Cricetulus griseus I79_025113 Sphingomyelin phosphodiesterase

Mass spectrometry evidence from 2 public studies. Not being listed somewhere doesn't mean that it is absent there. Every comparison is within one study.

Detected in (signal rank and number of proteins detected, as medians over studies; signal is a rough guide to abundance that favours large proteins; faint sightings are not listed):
• CHO-K1 cells: rank 2100 of 5500 (1 study)
• CHO-K1GS cells: rank 2600 of 4700 (1 study)

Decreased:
• non-antibody-producing CHO-K1GS cells grown in shake-flask culture | stationary phase (168 h) vs exponential growth phase (96 h) | 4.7-fold (n=4)